**Macaca mulatta SLC16A1, Monocarboxylate transporter 1**

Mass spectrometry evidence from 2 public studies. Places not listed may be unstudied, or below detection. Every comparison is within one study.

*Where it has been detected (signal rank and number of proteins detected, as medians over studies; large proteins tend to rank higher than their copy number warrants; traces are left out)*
- seminal plasma	no. 510 of 1600 (1 study)
- heart	no. 970 of 3300 (1 study)
- liver	no. 1200 of 4900 (1 study)
- hypothalamus	no. 2200 of 6100 (1 study)
- supramarginal gyrus	no. 2500 of 6200 (1 study)
- superior temporal gyrus	no. 2900 of 6000 (1 study)
- uterus	no. 2700 of 4800 (1 study)
- frontal pole	no. 3200 of 6000 (1 study)
- stomach	no. 4100 of 6600 (1 study)
- pituitary gland	no. 4800 of 7200 (1 study)